**CCDC92 (Coiled-coil domain-containing protein 92) in Homo sapiens [Q53HC0]**

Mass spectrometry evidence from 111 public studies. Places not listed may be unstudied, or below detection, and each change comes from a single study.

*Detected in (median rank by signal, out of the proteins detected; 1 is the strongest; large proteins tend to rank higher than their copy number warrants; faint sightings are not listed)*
  temporal lobe [#1400 of 3800 (1 study)]
  dentate gyrus [#1800 of 4900 (1 study)]
  Purkinje cells [#1600 of 3400 (1 study)]
  temporal cortex [#1900 of 4800 (2 studies, 1700 to 2100)]
  soleus muscle [#2100 of 5800 (1 study)]
  sensorimotor cortex [#1600 of 3200 (1 study)]
  skin fibroblasts [#2500 of 7300 (2 studies, 2200 to 2900)]
  middle temporal gyrus [#1700 of 3200 (1 study)]
  prefrontal cortex [#2900 of 8500 (1 study)]
  HEK293 Flp-In cells [#2900 of 8400 (1 study)]
  induced neurons [#3100 of 8100 (2 studies, 2400 to 3800)]
  hTERT RPE-1 cells [#3100 of 7800 (2 studies, 1700 to 4500)]
  MRC-5 cells (Homo sapiens with Simian adenovirus Y25 with Severe acute respiratory syndrome coronavirus 2) [#2700 of 5900 (1 study)]
  MRC-5 cells [#2800 of 5900 (1 study)]
  cerebral cortex [#2800 of 5500 (4 studies, 2300 to 3600)]
  hippocampus [#2500 of 4200 (3 studies, 2400 to 3400)]
  renal proximal tubular epithelial cells (Homo sapiens with BK polyomavirus) [#3100 of 6400 (1 study)]
  iPSC-derived midbrain dopaminergic neurons [#3200 of 6800 (2 studies)]
  frontal cortex [#2500 of 4100 (3 studies, 1100 to 3000)]
  white matter [#3200 of 6900 (1 study)]
  premotor cortex [#2400 of 3700 (1 study)]
  renal proximal tubular epithelial cells [#3200 of 6400 (1 study)]
  medulloblastoma [#3600 of 8200 (1 study)]
  medulloblastoma tumor [#3700 of 8300 (1 study)]
  THP-1 macrophages [#3400 of 7100 (1 study)]
  mesenchymal stem cells [#3400 of 6300 (1 study)]
  THP-1 macrophages (Homo sapiens with Vaccinia virus) [#3700 of 7200 (1 study)]
  iPSC-derived neurons [#3900 of 8100 (3 studies, 3600 to 5500)]
  Jurkat cells [#4000 of 8300 (2 studies, 2900 to 5100)]
  substantia nigra [#3200 of 5000 (2 studies, 2700 to 3600)]
  liver endothelial cells [#4100 of 8400 (1 study)]
  telencephalic organoids [#3500 of 5900 (1 study)]
  iPSC-derived astrocytes (Homo sapiens with JC polyomavirus) [#3900 of 7600 (1 study)]
  HFFF-TERT fibroblasts (Homo sapiens with human cytomegalovirus) [#3500 of 5800 (1 study)]
  CA1 region of hippocampus [#3300 of 5300 (1 study)]
  BJ-5ta cells [#3700 of 6400 (1 study)]
  lung endothelial cells [#4300 of 8500 (1 study)]
  hippocampal graft (Homo sapiens with Mus musculus) [#4100 of 7600 (1 study)]
  blood outgrowth endothelial cells [#4400 of 8300 (1 study)]
  kidney endothelial cells [#4500 of 8500 (1 study)]
  fibroblasts [#3800 of 6000 (2 studies, 2700 to 4900)]
  iPSC-derived dopaminergic neurons [#4700 of 8800 (1 study)]
  TIG-3 cells [#4100 of 6700 (1 study)]
  cardiac endothelial cells [#4600 of 8400 (1 study)]
  midbrain organoids [#4000 of 6300 (1 study)]
  brain endothelial cells [#4700 of 8500 (1 study)]
  neurons [#3900 of 5800 (1 study)]
  osteoblasts [#4400 of 7100 (1 study)]
  aortic endothelial cells [#4900 of 8600 (1 study)]
  SH-SY5Y cells [#5200 of 9400 (5 studies, 3700 to 6500)]
  HUVEC [#5100 of 8900 (2 studies, 4600 to 5700)]
  cerebral organoids [#4600 of 6800 (3 studies, 2900 to 4700)]
  ARPE-19 cells [#5000 of 8300 (1 study)]
  fibroblasts (Homo sapiens with Murine respirovirus) [#4800 of 7300 (1 study)]
  MD55A3 cells [#5000 of 7700 (1 study)]
  endothelial colony forming cells [#5200 of 8300 (1 study)]
  iPSC-derived neuronal cells [#5100 of 7600 (1 study)]
  foreskin fibroblasts [#5600 of 9000 (1 study)]
  valve interstitial cells [#5200 of 7600 (1 study)]
  lymphoma cell lines [#5700 of 9100 (1 study)]
  PANC-1 cells [#5600 of 8600 (1 study)]
  MV4-11 cells [#5700 of 8400 (2 studies, 4800 to 6600)]
  HEK293 cells [#6300 of 9800 (2 studies, 5200 to 7300)]
  HEK293T cells [#6400 of 9800 (2 studies, 6400 to 6500)]
  1321N1 cells [#7500 of 11000 (1 study)]

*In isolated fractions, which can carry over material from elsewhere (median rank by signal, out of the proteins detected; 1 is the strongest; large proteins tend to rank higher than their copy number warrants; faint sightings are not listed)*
  hippocampus, lysis buffer extract [#140 of 4300 (1 study)]
  hippocampus, RIPA buffer extract [#990 of 4200 (1 study)]

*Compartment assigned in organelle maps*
  actin cytoskeleton, cytosol [HEK293 cells]

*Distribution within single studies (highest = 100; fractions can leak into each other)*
  HCC1187 cells 100, MCF7 cells 57, BT-549 cells 51, HCC70 cells 46, down to HCC1954 cells 31
  MDA-MB-157 cells 100, CAL-51 cells 84, HCC1143 cells 76, HCC1419 cells 70, down to HCC38 cells 48
  MDA-MB-468 cells 100, SUM185PE cells 51, MDA-MB-231 cells 48, HCC1599 cells 46, down to MDA-MB-453 cells 36
  CCRF-HSB-2 cells 100, P12-ICHIKAWA cells 99, TALL-104 cells 94, COG-LL-317 cells 93, down to COG-LL-394h cells 26

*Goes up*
  vemurafenib (24 h) vs untreated [human A375 melanoma cells]: 3.1× (n=3)
  gefitinib (48 h) vs untreated, both with control siRNA [human A431 epidermoid carcinoma cells]: 1.3× (n=3)
  TGS1 knockdown vs control shRNA [human acute myeloid leukaemia cells]: 1.5× (n=3)
  cortical organoids (IDMA medium) vs undifferentiated iPSCs [10-week cortical organoids differentiated from human induced pluripotent stem cells vs human induced pluripotent stem cells (UCLiOO017-A-1 line)]: quantified only in IDMA organoid (n=3)
  cortical organoids (BrainPhys medium) vs undifferentiated iPSCs [10-week cortical organoids differentiated from human induced pluripotent stem cells vs human induced pluripotent stem cells (UCLiOO017-A-1 line)]: quantified only in BrainPhys organoid (n=3)
  embryoid bodies vs iPSCs [embryoid bodies differentiated from human hi12 iPSCs vs human hi12 induced pluripotent stem cells]: 1.7× (n=3)
  embryoid body differentiation vs undifferentiated stem cells [embryoid bodies differentiated from human H9 embryonic stem cells vs human H9 embryonic stem cells]: 2× (n=3)
  embryoid body differentiation vs undifferentiated stem cells [embryoid bodies differentiated from human HS980 embryonic stem cells vs human HS980 embryonic stem cells]: 1.8× (n=3)
  YRDC knockdown vs control knockdown, both in high threonine medium [human GSC456 glioblastoma stem cells]: 1.7× (n=4)
  chronic heat stress 39 °C for 4 days vs 37 °C, wild type [human HEK293T cells]: 1.7× (n=3)
  chronic heat stress 39 °C for 4 days vs 37 °C, Hsp90α knockout [human HEK293T cells]: 1.5× (n=3)
  chronic heat stress 39 °C for 4 days vs 37 °C, Hsp90β knockout [human HEK293T cells]: 2.1× (n=3)
  Ngn2-induced neurons (18 days) vs hiPSCs [human hiPSC-derived Ngn2-induced neurons vs human hiPSCs]: quantified only in iN neurons (n=2)
  day 1 vs day 0 of neuronal differentiation [H9 human embryonic stem cells differentiating into induced neurons by NGN2 induction]: 1.9× (n=2)
  day 2 vs day 0 of neuronal differentiation [H9 human embryonic stem cells differentiating into induced neurons by NGN2 induction]: 4.2× (n=2)
  day 4 vs day 0 of neuronal differentiation [H9 human embryonic stem cells differentiating into induced neurons by NGN2 induction]: 5.9× (n=2)
  day 6 vs day 0 of neuronal differentiation [H9 human embryonic stem cells differentiating into induced neurons by NGN2 induction]: 7.4× (n=2); this study has 3 more such comparisons
  day 7 of neuronal induction vs undifferentiated iPSCs [human iPSC-derived cells carrying doxycycline-inducible NGN2, cultured feeder-free]: quantified only in Day 7 neurons (n=3)
  day 14 of neuronal induction vs undifferentiated iPSCs [human iPSC-derived cells carrying doxycycline-inducible NGN2, cultured feeder-free]: quantified only in Day 14 neurons (n=3)
  day 3 of neuronal differentiation vs undifferentiated iPSCs [human KOLF2.1J iPSCs differentiated into neurons in culture]: quantified only in day 3 (n=5)
  day 7 of neuronal differentiation vs undifferentiated iPSCs [human KOLF2.1J iPSCs differentiated into neurons in culture]: quantified only in day 7 (n=5)
  day 10 of neuronal differentiation vs undifferentiated iPSCs [human KOLF2.1J iPSCs differentiated into neurons in culture]: quantified only in day 10 (n=5)
  day 14 of neuronal differentiation vs undifferentiated iPSCs [human KOLF2.1J iPSCs differentiated into neurons in culture]: quantified only in day 14 (n=5); this study has 2 more such comparisons
  day 5 vs day 3 of doxycycline-induced NGN3 differentiation [human NGN3-inducible iPSC-derived neurons (NGN3m line) differentiated in culture]: quantified only in Day 5 (n=3)
  day 4 of differentiation vs day 0 iPSCs [human Ff-I01 iPSCs differentiated into hepatocyte-like cells in 2D culture]: 5.6× (n=2)
  day 7 of differentiation vs day 0 iPSCs [human Ff-I01 iPSCs differentiated into hepatocyte-like cells in 2D culture]: 4.2× (n=3)
  day 9 of differentiation vs day 0 iPSCs [human Ff-I01 iPSCs differentiated into hepatocyte-like cells in 2D culture]: 5.5× (n=3)
  day 11 of differentiation vs day 0 iPSCs [human Ff-I01 iPSCs differentiated into hepatocyte-like cells in 2D culture]: 8.1× (n=3)
  day 13 of differentiation vs day 0 iPSCs [human Ff-I01 iPSCs differentiated into hepatocyte-like cells in 2D culture]: 5× (n=3)
  long-term estrogen-deprived (LTED) cells in their own estrogen-free medium vs parental cells in normal medium [human MCF7 breast cancer cells]: quantified only in LTED (n=3)
  tamoxifen-resistant (TAMR) cells with 4-hydroxytamoxifen vs parental cells in normal medium [human MCF7 breast cancer cells]: quantified only in TAMR (n=3)
  palbociclib (7 days) vs DMSO, in serum-containing medium [human MDA-MB-231 breast cancer cells]: 1.8× (n=2)
  palbociclib (7 days) vs DMSO, serum-free medium for the last 24 h [human MDA-MB-231 breast cancer cells]: 1.3× (n=3)
  500 nM brequinar (24 h) vs DMSO [human PaTu-8988T pancreatic cancer cells]: 1.3× (n=3)
  5 uM brequinar (24 h) vs DMSO [human PaTu-8988T pancreatic cancer cells]: 1.7× (n=3)
  PC3 prostate cancer cells vs benign RWPE-1 cells, both in MEM [human PC3 prostate cancer cells vs human RWPE-1 benign prostate epithelial cells]: 1.7× (n=3)
  day 3 vs day 0 of neuronal induction, 2D culture [human ReNcell neural stem cells differentiated into neurons]: 1.4× (n=2)
  day 18 vs day 0 of neuronal induction, 2D culture [human ReNcell neural stem cells differentiated into neurons]: 1.4× (n=2)
  day 3 vs day 0 of neuronal induction, 3D culture [human ReNcell neural stem cells differentiated into neurons]: 1.5× (n=2)
  enlarged cells vs contact-inhibited cells, both in palbociclib for 6 days [human RPE1 cells arrested in G1 with palbociclib]: 1.4× (n=3)
  CTCF degradation by IAA (48 h) vs untreated [human SEM B-cell acute lymphoblastic leukemia cells carrying an auxin-inducible degron on CTCF]: 1.5× (n=3)
  differentiated vs undifferentiated, wild type [human SH-SY5Y neuroblastoma cells]: 2.6× (n=3)
  retinoic acid in 10% FBS for 6 days vs undifferentiated [human SH-SY5Y neuroblastoma cells]: 1.9× (n=3)
  retinoic acid then retinoic acid plus TPA in 3% FBS for 6 days vs undifferentiated [human SH-SY5Y neuroblastoma cells]: 2.4× (n=3)

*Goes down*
  c9+FTLD-TDP vs healthy control [brain tissue from human donors]: 2.6× (n=10)
  alpha variant SARS-CoV-2 (7 days) vs not infected [human Calu-3 lung adenocarcinoma cells]: 1.6× (n=3)
  chronic heat stress 39 °C for 1 day vs 37 °C, wild type [human HEK293T cells]: 2.1× (n=3)
  MG132 vs DMSO in complete medium [human HEK293T cells]: 1.5× (n=4)
  MG132 vs DMSO in cysteine-free medium [human HEK293T cells]: 1.7× (n=4)
  DMAG-17 (3 days) vs untreated [proliferative early-passage human IMR90 lung fibroblasts]: 1.8× (n=3)
  iPSC 201B7 vs parental dermal fibroblasts [human induced pluripotent stem cells 201B7 vs human dermal fibroblasts HDF1388 in culture]: quantified only in Fibroblasts (n=3)
  HSV-1 (MOI 1, 5 days) vs mock infection [human iPSC-derived (KOLF2.1J) neurons differentiated for 21 days]: 1.6× (n=3)
  compound T (48 h) vs DMSO [human LNCaP cells]: 1.8× (n=3)
  WEHI-092 (10 µM, 24 h) vs DMSO [human MDA-MB-231 breast cancer cells]: 1.5× (n=5)
  WEHI-092 (24 h) vs DMSO [human MDA-MB-231 breast cancer cells]: 1.5× (n=5)
  rosiglitazone vs DMSO (8 days) [in vitro differentiated human SGBS adipocytes]: 1.5× (n=3)
  10 µM TBBPA vs DMSO (8 days) [in vitro differentiated human SGBS adipocytes]: 4× (n=4)
  10 µM TCBPA vs DMSO (8 days) [in vitro differentiated human SGBS adipocytes]: 2.4× (n=4)
  semantic dementia vs non-demented controls [laser-microdissected grey matter of temporal cortex from human post-mortem brain]: 1.6× (n=22)
  MVA infection (12 h) vs mock-infected (12 h) [PMA-differentiated human THP-1 macrophages]: 1.3× (n=2)
  MVA infection with cytosine arabinoside (12 h) vs mock-infected (12 h) [PMA-differentiated human THP-1 macrophages]: 1.3× (n=2)
  temozolomide for 6 days vs untreated [human U251 glioblastoma cells under continuous temozolomide treatment]: 2.6× (n=5)
  temozolomide for 10 days vs untreated [human U251 glioblastoma cells under continuous temozolomide treatment]: 1.8× (n=5)

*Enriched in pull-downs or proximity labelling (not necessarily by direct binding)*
  RPN11-tag pull-down vs untagged wild-type control, both crosslinked [streptavidin pull-downs from human HCT116 cells]: quantified only in RPN11 bait (n=2)
  RPN1-biotin pull-down vs untagged wild-type control, not cross-linked [streptavidin pull-downs from human HCT116 cells]: quantified only in RPN1 tag (n=2)
  PSMA4-miniTurbo pull-down vs miniTurbo-only control pull-down, both untreated [streptavidin pull-downs of biotinylated proteins from human HEK293 (Flp-In T-REx) cells expressing PSMA4-miniTurbo vs streptavidin pull-downs of biotinylated proteins from human HEK293 (Flp-In T-REx) cells expressing miniTurbo alone]: 3.9× (n=4)
  PSMA4-BirA* pull-down vs BirA* alone [streptavidin pull-downs from human HEK293T (Flp-In T-REx 293) cells with tetracycline-induced expression of the biotin ligase BirA*, grown with biotin]: 4.7× (n=4)

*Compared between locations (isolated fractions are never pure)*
  primary adipocytes vs stromal vascular fraction [Homo sapiens]: 1.9× higher (n=7)
  nucleus vs cytosol, resting cells [Homo sapiens CD4+ T cells]: 2.8× lower (n=3)
  membrane/organelle fraction vs cytosol, resting cells [Homo sapiens CD4+ T cells]: 1.7× lower (n=3)

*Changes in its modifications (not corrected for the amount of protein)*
  S209 phosphorylation (Q53HC0): 10% serum (10 min) vs untreated [human ML-1 cells]: 80× higher (n=4)
  S209 phosphorylation (Q53HC0): 2 µM rosiglitazone vs solvent control [differentiated human SGBS adipocytes at day 12]: quantified only in rosiglitazone (n=4)
  S211 phosphorylation (Q53HC0): HBSS starvation (1 h) vs fed DMEM [human A549 cells]: 2.2× higher (n=6)
  S211 phosphorylation (Q53HC0): CRP-XL (10 µg/ml, 5 min) vs resting [washed blood platelets from healthy adult volunteers]: 5.9× higher (n=5)
  S211 phosphorylation (Q53HC0): 10% serum (10 min) vs untreated [human cardiac myocytes (HCM) in culture]: 1.7× higher (n=4)
  S211 phosphorylation (Q53HC0): 10% serum (10 min) vs untreated [human HaCaT cells]: 2.6× higher (n=4)
  S211 phosphorylation (Q53HC0): Salmonella infection (30 min) vs uninfected [human HCT116 cells]: 2.2× higher (n=3)
  S211 phosphorylation (Q53HC0): MRTX1257 (24 h) vs DMSO [human MIA PaCa-2 pancreatic cancer cells]: 1.6× higher (n=4)
  S211 phosphorylation (Q53HC0): 10% serum (10 min) vs untreated [human ML-1 cells]: 2.3× higher (n=4)
  S211 phosphorylation (Q53HC0): okadaic acid vs untreated [human retinal pigment epithelial cells]: 1.3× lower (n=3)
  S211 phosphorylation (Q53HC0): additional 10% serum (10 min) vs untreated [human SU-DHL-4 cells]: 6.1× higher (n=4)
  S278 phosphorylation (Q53HC0): vvDD-IL2 vaccinia virus infection vs mock [human PANC-1 pancreatic carcinoma cells]: 1.7× lower (n=4)
  S278 phosphorylation (Q53HC0): 4 days vs 0 min of differentiation [human pluripotent stem cells differentiating into cerebral organoids]: 3.6× higher (n=4)
  S278 phosphorylation (Q53HC0): 8 days vs 0 min of differentiation [human pluripotent stem cells differentiating into cerebral organoids]: 8× higher (n=4)